## Metabolite differences between testes and ovaries of Palaemon serratus prawns

Gonads were dissected from mature male and gravid female common prawns (Palaemon serratus) of similar size and moult stage, so this compares testes with ovaries at a late vitellogenic stage. Tissue was extracted with aqueous methanol and analysed by reversed-phase liquid chromatography with high-resolution mass spectrometry in positive mode.

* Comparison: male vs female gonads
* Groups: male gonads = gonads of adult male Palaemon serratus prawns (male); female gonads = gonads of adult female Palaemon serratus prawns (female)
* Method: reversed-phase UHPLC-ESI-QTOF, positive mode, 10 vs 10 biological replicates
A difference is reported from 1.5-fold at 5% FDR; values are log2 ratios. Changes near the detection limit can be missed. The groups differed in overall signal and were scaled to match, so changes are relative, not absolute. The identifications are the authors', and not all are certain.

Of 70 compounds compared, 28 were higher and 31 lower in “male gonads” than in “female gonads”.

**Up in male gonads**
* Glutathione disulfide	+9.8, 10/10 agree
* LPC 22:6	+6.2, 10/10 agree
* LPC 16:0	+6.1, 10/10 agree
* LPC 20:2	+5.7, 10/10 agree
* CAR 6:0	+5.3, 10/10 agree
* LPC 22:5	+5.2, 10/10 agree
* LPC 18:2	+5.0, 10/10 agree
* CAR 12:0	+5.0, 10/10 agree
* LPC 20:5	+4.5, 10/10 agree
* LPC 18:3	+4.4, 10/10 agree
* LPC 18:1	+4.1, 7/7 agree
* cGMP	+4.1, 10/10 agree
* LPC 16:1	+4.0, 10/10 agree
* CAR 10:0	+3.8, 10/10 agree
* LPC 18:4	+3.7, 10/10 agree
* Mannose 1-phosphate	+3.5, 10/10 agree
* Fructose 1-phosphate	+3.5, 10/10 agree
* CAR 16:0	+3.1, 10/10 agree
* LPC O-18:1	+3.1, 10/10 agree
* LPE 18:0	+3.0, 10/10 agree
* LPC 17:0	+2.9, 6/6 agree
* Tyr-Leu	+2.9, 9/9 agree
* CAR 5:0	+2.7, 7/7 agree
* Glu-Phe	+2.0, 10/10 agree
* S-Adenosylhomocysteine	+1.8, 10/10 agree
* N-Formylhistidine	+1.7, 9/10 agree
* Guanosine	+1.7, 10/10 agree
* Glycylleucine	+1.6, 10/10 agree

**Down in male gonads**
* Alanyltyrosine	-5.4, 10/10 agree
* Hydroxykynurenine	-5.2, 10/10 agree
* Phe-Ala	-5.0, 9/9 agree
* Ser-Tyr	-4.7, 10/10 agree
* Riboflavin	-4.7, 10/10 agree
* Valyl-tryptophan	-4.4, 8/8 agree
* Trp-Met	-4.3, 9/9 agree
* Ile-Val	-4.1, 10/10 agree
* Tyr-Phe	-4.1, 7/7 agree
* Indole-3-acrylic acid	-3.9, 10/10 agree
* Leu-Trp	-3.8, 10/10 agree
* Ile-Leu	-3.6, 10/10 agree
* Leucyl-Valine	-3.6, 10/10 agree
* 6-Hydroxymelatonin	-3.4, 7/7 agree
* Tryptophan	-3.4, 10/10 agree
* Phe-Trp	-3.4, 10/10 agree
* Ile-Ile	-3.3, 10/10 agree
* Val-Tyr	-3.3, 10/10 agree
* Kynurenine	-3.3, 10/10 agree
* Glu-Val-Phe	-3.1, 7/7 agree
* Glutathione	-3.1, 3/3 agree
* D-Phenylalanine	-2.7, 8/8 agree
* Thr-Val-Ile	-2.5, 6/6 agree
* Leucyl-Leucine	-2.4, 10/10 agree
* Tyr-Pro	-2.2, 8/8 agree
* Glycyl-Phenylalanine	-1.9, 10/10 agree
* dAMP	-1.6, 10/10 agree
* Leu-Phe	-1.1, 7/10 agree
* Leu-Gly-Ile	-1.0, 5/5 agree
* Phenylalanyl-glutamic acid	-0.9, 8/8 agree
* Leu-Gly-Leu	-0.8, 10/10 agree

Testes are richer in lysophosphatidylcholines and in acylcarnitines. Ovaries hold more riboflavin, tryptophan, kynurenines and many small peptides, consistent with nutrient stocking of yolky oocytes. The very large gap in oxidized glutathione, together with the opposite shift in reduced glutathione, may partly reflect oxidation during sample handling.